# HRG – Histidine-rich glycoprotein, Homo sapiens [P04196] (entries 1 to 161 of 323)

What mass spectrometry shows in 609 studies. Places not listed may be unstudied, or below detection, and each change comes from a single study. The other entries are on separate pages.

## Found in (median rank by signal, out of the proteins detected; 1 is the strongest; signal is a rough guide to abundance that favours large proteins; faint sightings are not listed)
- surgical drain fluid — no. 28 of 1700 (1 study)
- amniotic fluid — no. 46 of 1700 (2 studies, 33 to 59)
- drain fluid — no. 55 of 1500 (1 study)
- aqueous humor — no. 51 of 700 (7 studies, 38 to 63)
- mural thrombus — no. 86 of 1700 (1 study)
- synovial fluid — no. 37 of 310 (3 studies, 35 to 62)
- aortic valve — no. 140 of 3800 (1 study)
- exhaled breath condensate — no. 37 of 270 (1 study)
- blood serum — no. 51 of 310 (37 studies, middle half 43 to 61)
- mitral valve — no. 160 of 3000 (1 study)
- wound fluid — no. 81 of 750 (1 study)
- meninges — no. 170 of 3100 (1 study)
- cerebrospinal fluid — no. 82 of 680 (34 studies, middle half 60 to 100)
- exhaled breath condensate (Homo sapiens with Mycobacterium tuberculosis) — no. 52 of 240 (1 study)
- blood plasma (Homo sapiens with Severe acute respiratory syndrome coronavirus 2) — no. 58 of 290 (1 study)
- articular cartilage — no. 210 of 3800 (2 studies, 140 to 270)
- follicular fluid — no. 87 of 590 (2 studies, 86 to 88)
- blood plasma — no. 64 of 310 (81 studies, middle half 47 to 76)
- carotid atherosclerotic plaque — no. 200 of 3000 (2 studies, 160 to 250)
- vitreous humor — no. 90 of 600 (4 studies, 47 to 170)
- sonicate fluid — no. 170 of 1900 (2 studies, 140 to 200)
- coronary artery — no. 120 of 880 (1 study)
- trigeminal ganglion — no. 190 of 2300 (1 study)
- lymph node perfusate — no. 160 of 1500 (1 study)
- cerebrospinal fluid (Homo sapiens with Streptococcus pneumoniae) — no. 53 of 160 (1 study)
- gingival crevicular fluid (Homo sapiens with microbial community) — no. 210 of 2500 (1 study)
- seroma fluid — no. 61 of 210 (1 study)
- blood — no. 130 of 950 (3 studies, 100 to 840)
- bronchoalveolar lavage fluid — no. 180 of 1800 (5 studies, 68 to 570)
- gingival crevicular fluid — no. 130 of 880 (1 study)
- metastatic pancreatic ductal adenocarcinoma tumor — no. 390 of 7000 (1 study)
- carotid artery — no. 170 of 1300 (2 studies, 150 to 200)
- bile — no. 220 of 2000 (2 studies, 150 to 290)
- bronchoalveolar lavage fluid (Homo sapiens with Severe acute respiratory syndrome coronavirus 2) — no. 130 of 720 (1 study)
- dental pulp — no. 150 of 870 (1 study)
- sural nerve — no. 160 of 920 (1 study)
- arterial media — no. 140 of 670 (1 study)
- nasal secretions — no. 220 of 1400 (1 study)
- skull — no. 400 of 4200 (2 studies, 120 to 680)
- platelet-rich fibrin — no. 83 of 180 (1 study)
- hepatocyte spheroids — no. 350 of 3200 (3 studies, 89 to 620)
- muscle-tendon tissue — no. 360 of 3000 (1 study)
- liver metastasis — no. 550 of 7000 (1 study)
- skeletal muscle interstitial fluid — no. 130 of 380 (1 study)
- dentin — no. 74 of 120 (1 study)
- uterine fluid — no. 340 of 2400 (1 study)
- decidua — no. 300 of 1900 (1 study)
- cerebral thrombus — no. 160 of 530 (1 study)
- visceral adipose tissue — no. 340 of 2300 (3 studies, 330 to 440)
- right atrium — no. 520 of 5200 (2 studies, 440 to 600)
- thoracic aorta — no. 600 of 6800 (1 study)
- subcutaneous adipose tissue — no. 400 of 3100 (4 studies, 280 to 720)
- mammary gland — no. 230 of 950 (1 study)
- bile duct — no. 510 of 4600 (1 study)
- infrarenal aorta — no. 370 of 2300 (1 study)
- vestibular schwannoma — no. 180 of 530 (1 study)
- ovarian carcinoma — no. 520 of 4400 (1 study)
- left atrium — no. 610 of 5300 (1 study)
- tear fluid and conjunctival cells — no. 280 of 1100 (1 study)
- tear fluid — no. 410 of 2400 (7 studies, 170 to 820)
- craniopharyngioma — no. 510 of 3600 (1 study)
- femoral artery — no. 520 of 3600 (1 study)
- dermis — no. 410 of 2300 (3 studies, 200 to 760)
- right atrial appendage — no. 550 of 3900 (1 study)
- abdominal aorta — no. 220 of 600 (1 study)
- breast — no. 390 of 1900 (5 studies, 180 to 540)
- synovial membrane — no. 740 of 7000 (1 study)
- pancreatic tumor — no. 650 of 5100 (4 studies, 450 to 1100)
- paraganglioma — no. 530 of 3500 (1 study)
- glomeruli — no. 590 of 3800 (2 studies, 580 to 600)
- lung tumor — no. 720 of 5700 (4 studies, 670 to 770)
- anus — no. 480 of 2600 (1 study)
- cardiac organoids — no. 780 of 6600 (1 study)
- intervertebral disc — no. 360 of 1400 (1 study)
- skin — no. 480 of 2400 (14 studies, middle half 400 to 750)
- thrombus — no. 410 of 1800 (2 studies, 250 to 580)
- chorionic villus — no. 260 of 680 (1 study)
- peripheral nerve — no. 210 of 450 (1 study)
- pancreatic tumor stroma — no. 440 of 1900 (1 study)
- tonsil — no. 470 of 2200 (1 study)
- ovary — no. 490 of 2300 (1 study)
- lymph node — no. 460 of 2000 (1 study)
- kidney tubulointerstitium — no. 860 of 6800 (1 study)
- lymph — no. 170 of 250 (1 study)
- pancreatic stroma — no. 470 of 2000 (1 study)
- pleura — no. 800 of 5500 (1 study)
- saliva (microbial community with Homo sapiens) — no. 360 of 1100 (1 study)
- prostate — no. 540 of 2500 (3 studies, 400 to 2200)
- outer annulus fibrosus — no. 430 of 1500 (1 study)
- colon mucosa — no. 670 of 3700 (4 studies, 650 to 880)
- lung — no. 630 of 3200 (10 studies, middle half 390 to 910)
- chorionic villi — no. 440 of 1500 (1 study)
- adrenal gland — no. 920 of 6300 (3 studies, 440 to 970)
- sputum — no. 370 of 960 (5 studies, 65 to 1300)
- vertebral bone — no. 230 of 360 (1 study)
- vertebra — no. 920 of 5700 (1 study)
- right ventricle myocardium — no. 630 of 2600 (1 study)
- thyroid gland — no. 790 of 4100 (2 studies, 430 to 1200)
- ECRF24 cells — no. 710 of 3300 (1 study)
- occipital artery — no. 800 of 4200 (1 study)
- skull bone marrow — no. 820 of 4300 (1 study)
- melanoma — no. 980 of 6100 (2 studies, 910 to 1000)
- nasal mucosa — no. 800 of 4000 (1 study)
- glioblastoma — no. 600 of 2300 (3 studies, 460 to 1200)
- kidney stone — no. 260 of 400 (1 study)
- liver spheroids — no. 1000 of 5900 (1 study)
- urine — no. 400 of 880 (10 studies, middle half 200 to 480)
- embryo — no. 460 of 1200 (1 study)
- rectal cancer — no. 850 of 4000 (1 study)
- left ventricle — no. 960 of 5000 (5 studies, 750 to 1300)
- stratum corneum — no. 820 of 3500 (1 study)
- urinary bladder — no. 770 of 3100 (2 studies, 620 to 910)
- dermal interstitial fluid — no. 500 of 1300 (1 study)
- intervertebral disc (Homo sapiens with Mycobacterium tuberculosis) — no. 520 of 1400 (1 study)
- temporal artery — no. 910 of 4200 (1 study)
- saliva — no. 400 of 780 (6 studies, 270 to 640)
- kidney — no. 810 of 3200 (6 studies, 670 to 2700)
- tumor interstitial fluid — no. 540 of 1400 (2 studies, 330 to 750)
- seminal vesicle — no. 620 of 1800 (1 study)
- colon submucosa/wall — no. 800 of 3000 (1 study)
- left atrial appendage — no. 690 of 2200 (1 study)
- red blood cells — no. 400 of 710 (2 studies, 210 to 590)
- ovarian tumor — no. 1300 of 7300 (3 studies, 650 to 1600)
- colon — no. 1000 of 4400 (7 studies, 390 to 2000)
- olfactory mucosa — no. 890 of 3300 (1 study)
- head and neck squamous cell carcinoma tumor — no. 1500 of 9200 (1 study)
- lens capsule — no. 410 of 680 (2 studies, 240 to 580)
- colorectal tumor — no. 1000 of 4000 (5 studies, 680 to 1200)
- liver — no. 1100 of 4700 (19 studies, middle half 920 to 1900)
- interventricular septum — no. 1200 of 5400 (1 study)
- thyroid — no. 710 of 1900 (3 studies, 390 to 960)
- medulloblastoma — no. 1400 of 7700 (2 studies, 1200 to 1700)
- monocyte-derived macrophages — no. 1300 of 5900 (3 studies, 660 to 2600)
- dental plaque (microbial community with Homo sapiens) — no. 820 of 2500 (1 study)
- glomerulus — no. 710 of 1800 (4 studies, 520 to 970)
- appendix — no. 740 of 2000 (1 study)
- inner limiting membrane — no. 430 of 670 (1 study)
- feces (microbial community with Homo sapiens) — no. 660 of 1600 (1 study)
- melanoma tumor — no. 870 of 2700 (1 study)
- jejunal mucosa — no. 1400 of 6400 (1 study)
- pelvis — no. 1200 of 5400 (1 study)
- pancreatic neuroendocrine neoplasm — no. 1400 of 7000 (1 study)
- esophagus — no. 1300 of 5800 (3 studies, 1200 to 1600)
- platelets — no. 1000 of 3300 (6 studies, 460 to 2200)
- left ventricle myocardium — no. 920 of 2700 (2 studies, 660 to 1200)
- uterosacral ligament — no. 540 of 870 (1 study)
- brain — no. 1400 of 5700 (2 studies, 560 to 2200)
- breast tumor — no. 1000 of 3100 (8 studies, middle half 670 to 1300)
- oral squamous cell carcinoma — no. 1200 of 4600 (1 study)
- type 2 skeletal muscle fibers — no. 810 of 1900 (1 study)
- medulloblastoma tumor — no. 1700 of 8300 (1 study)
- glioblastoma tumor — no. 1000 of 3100 (1 study)
- mature scar — no. 730 of 1400 (1 study)
- heart left ventricle — no. 1300 of 4300 (4 studies, 1000 to 1800)
- heart — no. 1200 of 3500 (4 studies, 540 to 1500)
- breast lobules — no. 600 of 900 (1 study)
- blood platelets — no. 880 of 1900 (3 studies, 670 to 1100)
- sperm — no. 1300 of 4000 (3 studies, 300 to 5900)
- spleen — no. 1100 of 3200 (1 study)
- type 1 skeletal muscle fibers — no. 880 of 1900 (1 study)
- anterior lens capsule — no. 1500 of 5500 (1 study)